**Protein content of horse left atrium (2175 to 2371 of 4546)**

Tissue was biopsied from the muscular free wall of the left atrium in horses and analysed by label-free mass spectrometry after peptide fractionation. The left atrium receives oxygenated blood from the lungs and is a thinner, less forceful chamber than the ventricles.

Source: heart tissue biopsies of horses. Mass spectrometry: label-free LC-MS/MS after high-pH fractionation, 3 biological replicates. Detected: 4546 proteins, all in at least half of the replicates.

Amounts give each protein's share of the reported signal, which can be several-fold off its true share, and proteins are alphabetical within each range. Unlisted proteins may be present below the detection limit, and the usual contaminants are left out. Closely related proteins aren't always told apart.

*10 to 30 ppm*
septin 6 ("SEPT6")
ATP-binding cassette, sub-family F (GCN20), member 1 (ABCF1)
family with sequence similarity 175, member B (ABRAXAS2)
acyl-CoA binding domain containing 3 (ACBD3)
actin-like 6A (ACTL6A)
adenosine deaminase-like (ADAL)
Amine oxidase (AOC3)
adaptor-related protein complex 1, beta 1 subunit (AP1B1)
adaptor-related protein complex 3, delta 1 subunit (AP3D1)
ADP-ribosylation factor 4 (ARF4)
Rho guanine nucleotide exchange factor (GEF) 37 (ARHGEF37)
Rho guanine nucleotide exchange factor (GEF) 7 (ARHGEF7)
actin related protein 2/3 complex, subunit 1B, 41kDa (ARPC1B)
Uncharacterized protein (ARPP19)
autophagy related 3 (ATG3)
Equus caballus butyrylcholinesterase (BCHE), mRNA. (BCHE)
BCL2/adenovirus E1B 19kDa interacting protein 1 (BNIP1)
chromosome 14 open reading frame 180 (C14orf180)
chromosome 16 open reading frame 62 (C16orf62)
calcium binding protein 39 (CAB39)
coiled-coil domain containing 43 (CCDC43)
coiled-coil domain containing 47 (CCDC47)
coiled-coil domain containing 6 (CCDC6)
CD109 molecule (CD109)
CD2-associated protein (CD2AP)
CD44 molecule (Indian blood group) (CD44)
CDK5 regulatory subunit associated protein 3 (CDK5RAP3)
charged multivesicular body protein 6 (CHMP6)
cytoplasmic linker associated protein 2 (CLASP2)
C-x(9)-C motif containing 1 (CMC1)
C-x(9)-C motif containing 2 (CMC2)
CCHC-type zinc finger, nucleic acid binding protein (CNBP)
carboxypeptidase N, polypeptide 2 (CPN2)
cysteine sulfinic acid decarboxylase (CSAD)
Dab, mitogen-responsive phosphoprotein, homolog 2 (Drosophila) (DAB2)
aspartyl-tRNA synthetase 2, mitochondrial (DARS2)
drebrin 1 (DBN1)
Vpr (HIV-1) binding protein (DCAF1)
DnaJ (Hsp40) homolog, subfamily C, member 3 (DNAJC3)
DnaJ (Hsp40) homolog, subfamily C, member 8 (DNAJC8)
Uncharacterized protein (DRG1)
desmocollin 2 (DSC2)
ECSIT signalling integrator (ECSIT)
Uncharacterized protein (EIF1AX)
eukaryotic translation initiation factor 4A3 (EIF4A3)
eukaryotic translation initiation factor 4E family member 3 (EIF4E3)
elaC ribonuclease Z 2 (ELAC2)
ER membrane protein complex subunit 2 (EMC2)
Uncharacterized protein (ENSECAG00000000325)
Uncharacterized protein (ENSECAG00000009892)
Uncharacterized protein (ENSECAG00000011080)
Glutamyl-tRNA(Gln) amidotransferase subunit C, mitochondrial (ENSECAG00000011118)
Uncharacterized protein (ENSECAG00000012583)
Uncharacterized protein (ENSECAG00000014838)
Golgi SNAP receptor complex member 2 (ENSECAG00000015214)
Uncharacterized protein (ENSECAG00000019596)
Succinate dehydrogenase assembly factor 2, mitochondrial (ENSECAG00000019760)
Uncharacterized protein (ENSECAG00000020136)
erythrocyte membrane protein band 4.2 (EPB42)
Equus caballus EPM2A (laforin) interacting protein 1 (EPM2AIP1), mRNA. (EPM2AIP1)
ELKS/RAB6-interacting/CAST family member 1 (ERC1)
family with sequence similarity 136, member A (FAM136A)
four and a half LIM domains 3 (FHL3)
formin homology 2 domain containing 3 (FHOD3)
FK506 binding protein 5 (FKBP5)
frataxin (FXN)
glyceraldehyde-3-phosphate dehydrogenase, spermatogenic (GAPDHS)
golgi-associated, gamma adaptin ear containing, ARF binding protein 1 (GGA1)
GDP-mannose 4,6-dehydratase (GMDS)
glucosamine-6-phosphate deaminase 1 (GNPDA1)
golgin A3 (GOLGA3)
glutathione peroxidase 3 (plasma) (GPX3)
hexose-6-phosphate dehydrogenase (glucose 1-dehydrogenase) (H6PD)
histidyl-tRNA synthetase 2, mitochondrial (HARS2)
HECT domain containing E3 ubiquitin protein ligase 1 (HECTD1)
hepatocyte growth factor-regulated tyrosine kinase substrate (HGS)
HIG1 domain family member 1A-like protein (HIGD1A)
high mobility group box 3 (HMGB3)
Uncharacterized protein (HNRNPF)
interferon-induced protein with tetratricopeptide repeats 5 (IFIT5)
inositol polyphosphate phosphatase-like 1 (INPPL1)
iron-sulfur cluster assembly 1 (ISCA1)
inositol-3-phosphate synthase 1 (ISYNA1)
integrin, beta 5 (ITGB5)
inositol 1,4,5-trisphosphate receptor, type 2 (ITPR2)
ketohexokinase (fructokinase) (KHK)
karyopherin alpha 1 (importin alpha 5) (KPNA1)
laminin, alpha 5 (LAMA5)
lysosomal-associated membrane protein 1 (LAMP1)
LanC lantibiotic synthetase component C-like 2 (bacterial) (LANCL2)
leucyl-tRNA synthetase 2, mitochondrial (LARS2)
Uncharacterized protein (LBR)
lectin, galactoside-binding, soluble, 3 (LGALS3)
lectin, galactoside-binding-like (LGALSL)
legumain (LGMN)
lysophosphatidylglycerol acyltransferase 1 (LPGAT1)
leucine rich repeat containing 59 (LRRC59)
leucine rich repeat and sterile alpha motif containing 1 (LRSAM1)
LSM3 homolog, U6 small nuclear RNA associated (S. cerevisiae) (LSM3)
LSM8 homolog, U6 small nuclear RNA associated (S. cerevisiae) (LSM8)
mannose-6-phosphate receptor (cation dependent) (M6PR)
methionyl aminopeptidase type 1D (mitochondrial) (METAP1D)
methylmalonic aciduria (cobalamin deficiency) cblA type (MMAA)
mitochondrial ribosomal protein L17 (MRPL17)
mitochondrial ribosomal protein L2 (MRPL2)
mitochondrial ribosomal protein L22 (MRPL22)
mitochondrial ribosomal protein L44 (MRPL44)
Mitochondrial 39S ribosomal protein L48-like protein (MRPL48)
mitochondrial ribosomal protein S25 (MRPS25)
mitochondrial carrier 1 (MTCH1)
myotubularin 1 (MTM1)
mechanistic target of rapamycin (serine/threonine kinase) (MTOR)
mitochondrial E3 ubiquitin protein ligase 1 (MUL1)
myosin binding protein H-like (MYBPHL)
chromosome 19 open reading frame 10 (MYDGF)
nuclear cap binding protein subunit 2, 20kDa (NCBP2)
nexilin (F actin binding protein) (NEXN)
nuclear factor I/B (NFIB)
obscurin-like 1 (OBSL1)
oxidation resistance 1 (OXR1)
phosphatidylcholine transfer protein (PCTP)
prefoldin subunit 4 (PFDN4)
peptidase inhibitor 16 (PI16)
phospholipase C, beta 3 (phosphatidylinositol-specific) (PLCB3)
perilipin 2 (PLIN2)
phospholamban (PLN)
pyridoxamine 5-phosphate oxidase (PNPO)
polymerase (RNA) II (DNA directed) polypeptide B, 140kDa (POLR2B)
popeye domain containing 2 (POPDC2)
phosphopantothenoylcysteine synthetase (PPCS)
protoporphyrinogen oxidase (PPOX)
protein phosphatase 2, regulatory subunit B, alpha (PPP2R3A)
peroxiredoxin 4 (PRDX4)
Equus caballus protein kinase, AMP-activated, alpha 1 catalytic subunit (PRKAA1), mRNA. (PRKAA1)
protein kinase C, delta binding protein (PRKCDBP)
protein kinase C, gamma (PRKCG)
protein kinase, cGMP-dependent, type I (PRKG1)
Uncharacterized protein (PRODH)
proline-rich coiled-coil 2C (PRRC2C)
paraspeckle component 1 (PSPC1)
prostaglandin reductase 1 (PTGR1)
pyrroline-5-carboxylate reductase-like (PYCR3)
RAB11 family interacting protein 5 (class I) (RAB11FIP5)
RAB5C, member RAS oncogene family (RAB5C)
RALY heterogeneous nuclear ribonucleoprotein (RALY)
reticulocalbin 3, EF-hand calcium binding domain (RCN3)
RCSD domain containing 1 (RCSD1)
ras homolog family member G (RHOG)
Uncharacterized protein (RPA1)
ribosomal protein L36a-like (RPL36A)
ribosomal protein S18 (RPS18)
ribosomal protein S6 kinase, 90kDa, polypeptide 3 (RPS6KA3)
SUMO1 activating enzyme subunit 1 (SAE1)
scaffold attachment factor B2 (SAFB2)
squamous cell carcinoma antigen recognized by T cells 3 (SART3)
SH3 domain binding kinase family, member 3 (SBK3)
secretory carrier membrane protein 3 (SCAMP3)
secernin 2 (SCRN2)
chromosome 6 open reading frame 57 (SDHAF4)
SEC62 homolog (S. cerevisiae) (SEC62)
splicing factor 1 (SF1)
splicing factor 3a, subunit 3, 60kDa (SF3A3)
splicing factor 3b, subunit 3, 130kDa (SF3B3)
SH3 and PX domains 2B (SH3PXD2B)
solute carrier family 25, member 46 (SLC25A46)
SET and MYND domain containing 2 (SMYD2)
small nuclear ribonucleoprotein 200kDa (U5) (SNRNP200)
small nuclear ribonucleoprotein polypeptide A (SNRPA)
sperm associated antigen 7 (SPAG7)
steroid receptor RNA activator 1 (SRA1)
serine/arginine-rich splicing factor 6 (SRSF6)
STAM binding protein (STAMBP)
STIP1 homology and U-box containing protein 1, E3 ubiquitin protein ligase (STUB1)
suppressor of Ty 5 homolog (S. cerevisiae) (SUPT5H)
synaptopodin (SYNPO)
TAP binding protein (tapasin) (TAPBP)
transcription factor B1, mitochondrial (TFB1M)
chromosome 12 open reading frame 5 (TIGAR)
Uncharacterized protein (TMCO1)
Uncharacterized protein (TMED9)
TATA element modulatory factor 1 (TMF1)
TRAF2 and NCK interacting kinase (TNIK)
Equus caballus TNNI3 interacting kinase (TNNI3K), mRNA. (TNNI3K)
transportin 1 (TNPO1)
tetratricopeptide repeat domain 37 (TTC37)
transthyretin (TTR)
taxilin beta (TXLNB)
U2 small nuclear RNA auxiliary factor 2 (U2AF2)
ubiquitin specific peptidase 10 (USP10)
ubiquitin specific peptidase 4 (proto-oncogene) (USP4)
vacuolar protein sorting 26 homolog B (S. pombe) (VPS26B)
vacuolar protein sorting 45 homolog (S. cerevisiae) (VPS45)
WW domain binding protein 2 (WBP2)
WD repeat domain 37 (WDR37)
WD repeat domain 61 (WDR61)
WD repeat domain 77 (WDR77)
zw10 kinetochore protein (ZW10)